# Small molecules in stool of postmenopausal women before a flaxseed diet (GC-TOF MS)

Stool samples were collected from postmenopausal women before they began a six-week diet supplemented with flaxseed, and small polar and lipid molecules were profiled by gas chromatography–time-of-flight mass spectrometry after chemical derivatization. Stool metabolites come from diet, host secretions and the gut bacteria that ferment undigested food.

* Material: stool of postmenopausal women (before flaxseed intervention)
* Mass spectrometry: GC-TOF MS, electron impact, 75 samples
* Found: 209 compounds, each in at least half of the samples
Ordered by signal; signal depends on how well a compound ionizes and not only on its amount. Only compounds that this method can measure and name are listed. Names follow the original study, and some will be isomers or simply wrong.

rank,compound,seen in
1,Stearic acid,75/75
2,Palmitic acid,75/75
3,Glutamic acid,75/75
4,Pentadecanoic acid,75/75
5,5-Aminovaleric acid,75/75
6,Oleic acid,75/75
7,Glycerol,75/75
8,Cholesterol,75/75
9,Leucine,75/75
10,Isopentadecanoic acid,75/75
11,Heptadecanoic acid,75/75
12,Tyrosine,75/75
13,Isoleucine,75/75
14,Arachidic acid,75/75
15,Phenylacetic acid,75/75
16,Aspartic acid,75/75
17,Lauric acid,75/75
18,MG 18:1,75/75
19,Phosphate,75/75
20,15-Methylhexadecanoic acid,75/75
21,Linolenic acid,75/75
22,Myristic acid,75/75
23,Linoleic acid,75/75
24,Benzoic acid,75/75
25,Lysine,75/75
26,Ornithine,75/75
27,Urea,75/75
28,gamma-Tocopherol,75/75
29,Ribose,75/75
30,Glutamine,75/75
31,Pelargonic acid,75/75
32,Ala-Ala,75/75
33,3-Aminoglutaric acid,75/75
34,Xylose,75/75
35,Adipic acid,75/75
36,Nicotinic acid,75/75
37,beta-Sitosterol,75/75
38,1-Hexadecanol,75/75
39,Uracil,75/75
40,Caprylic acid,75/75
41,Glyceric acid,75/75
42,Lactic acid,75/75
43,Glucose,75/75
44,2-Aminobutyric acid,75/75
45,6-Deoxyglucose,75/75
46,Dihydrocholesterol,75/75
47,3-Hydroxybutyric acid,75/75
48,Dihydro-3-coumaric acid,75/75
49,alpha-Tocopherol,75/75
50,Maltose,75/75
51,N-Acetylaspartic acid,75/75
52,Glutaric acid,75/75
53,Glycolic acid,75/75
54,2-Hydroxyvaleric acid,75/75
55,Fumaric acid,75/75
56,Octadecanol,75/75
57,Phytol,75/75
58,4-Hydroxyphenylacetic acid,75/75
59,Threonine,75/75
60,Sphingosine,75/75
61,beta-Alanine,75/75
62,3-(4-Hydroxyphenyl)propionic acid,75/75
63,Thymine,75/75
64,2-Hydroxyglutaric acid,75/75
65,Cellobiose,75/75
66,Pentose,75/75
67,Citric acid,75/75
68,2-Oxoadipic acid,75/75
69,Shikimic acid,75/75
70,Nonadecenoic acid,75/75
71,"3,6-Anhydrogalactose",75/75
72,"3,4-Dihydroxybenzoic acid",75/75
73,Uric acid,75/75
74,Indole-3-acetic acid,75/75
75,Xanthine,75/75
76,Capric acid,75/75
77,delta-Tocopherol,75/75
78,Caffeic acid,75/75
79,Galacturonic acid,75/75
80,"3,4-Dihydroxyhydrocinnamic acid",75/75
81,Indole-3-propionic acid,75/75
82,Pimelic acid,75/75
83,"2,3-Butanediol",75/75
84,Trehalose,75/75
85,Quinic acid,75/75
86,Fucose,75/75
87,3-Hydroxyphenylacetic acid,75/75
88,2-Ketoisocaproic acid,75/75
89,Phenol,75/75
90,Sorbitol,75/75
91,Pseudouridine,75/75
92,Gly-Pro,75/75
93,N-Acetylglutamic acid,75/75
94,Azelaic acid,75/75
95,N-Acetylornithine,75/75
96,4-Hydroxybenzoic acid,75/75
97,Adenine,75/75
98,5-Methoxytryptamine,75/75
99,Hydroxycarbamate,75/75
100,Phytanic acid,75/75
101,Fructose,75/75
102,Arachidonic acid,75/75
103,Gondoic acid,75/75
104,Spermidine,75/75
105,Norvaline,75/75
106,Docosahexaenoic acid,75/75
107,MG 16:0,75/75
108,Malic acid,75/75
109,myo-Inositol,75/75
110,Enterolactone,75/75
111,UDP-glucuronic acid,75/75
112,Batyl alcohol,75/75
113,Glycerol 3-phosphate,75/75
114,Pyruvic acid,75/75
115,N-Acetylhexosamine,75/75
116,Hexuronic acid,75/75
117,4-Aminobutyric acid,75/75
118,Tyrosol,75/75
119,3-Hydroxypalmitic acid,75/75
120,N-Acetylgalactosamine,75/75
121,MG 18:0,75/75
122,2-Aminoadipic acid,75/75
123,Dehydrocholesterol,75/75
124,Inositol 4-phosphate,75/75
125,Dodecanol,75/75
126,Cysteine,75/75
127,Isothreonic acid,75/75
128,Hexadecylglycerol,75/75
129,"2,3-Dihydroxypyridine",75/75
130,Lactose,75/75
131,"2,4-Diaminobutyric acid",75/75
132,O-Acetylserine,75/75
133,Phytosphingosine,75/75
134,Enolpyruvate,75/75
135,Succinic semialdehyde,75/75
136,Alloxanic acid,75/75
137,"1,2,4-Benzenetriol",75/75
138,Xylulose,75/75
139,Aminomalonic acid,75/75
140,6-Hydroxynicotinic acid,75/75
141,5-Hydroxymethyl-2-furoic acid,75/75
142,3-Aminoisobutyric acid,75/75
143,Homoserine,75/75
144,Asparagine,75/75
145,Hexacosanoic acid,75/75
146,4-Hydroxybutyric acid,75/75
147,2-Methylglutaric acid,75/75
148,Tocopherol acetate,75/75
149,Thymidine,75/75
150,Guanine,75/75
151,AMP,75/75
152,Nicotianamine,75/75
153,trans-4-Hydroxyproline,75/75
154,Uridine,75/75
155,Aniline,75/75
156,Citramalic acid,75/75
157,N-Acetylmannosamine,75/75
158,Phosphoethanolamine,75/75
159,Lanosterol,75/75
160,Threonic acid,75/75
161,Homocystine,75/75
162,Galactinol,73/75
163,Secoisolariciresinol,75/75
164,3-Phenyllactic acid,75/75
165,4-Pyridoxic acid,75/75
166,Butylamine,75/75
167,Piperidone,75/75
168,Saccharopine,75/75
169,N-Acetylputrescine,75/75
170,3-(3-Hydroxyphenyl)-3-hydroxypropionic acid,75/75
171,Gluconic acid,75/75
172,Orotic acid,75/75
173,Cystine,75/75
174,Sucrose,75/75
175,Cytosine,75/75
176,4-Aminobenzoic acid,75/75
177,"2,6-Diaminopimelic acid",75/75
178,Phenylethylamine,75/75
179,Levoglucosan,75/75
180,beta-Tocopherol,75/75
181,Salicylic acid,75/75
182,Ferulic acid,75/75
183,Mannonic acid,75/75
184,"3,4-Dihydroxyphenylacetic acid",75/75
185,4-Methylcatechol,75/75
186,Vanillic acid,75/75
187,2-Aminophenol,75/75
188,2-Oxoglutaric acid,75/75
189,Methylmaleic acid,75/75
190,Epicatechin,75/75
191,Tartaric acid,75/75
192,Maltotriose,75/75
193,Guanidinosuccinic acid,75/75
194,Maleic acid,75/75
195,Ketohexose,75/75
196,Xanthosine,75/75
197,Tagatose,75/75
198,2-Deoxypentitol,75/75
199,Threitol,75/75
200,Mucic acid,75/75
201,Fructose 6-phosphate,75/75
202,Gentiobiose,75/75
203,1-Kestose,75/75
204,Malonic acid,75/75
205,Raffinose,75/75
206,Sophorose,75/75
207,Glucose 6-phosphate,75/75
208,3-Hydroxy-3-methylglutaric acid,75/75
209,Galactose 6-phosphate,74/75

Long-chain saturated fatty acids lead the list, with stearic and palmitic acid well ahead of anything else. Microbial fermentation products are prominent, including 5-aminovaleric acid, phenylacetic acid and branched-chain fatty acids such as isopentadecanoic acid that are typical of bacterial membranes. The plant sterol beta-sitosterol and tocopherols reflect dietary input.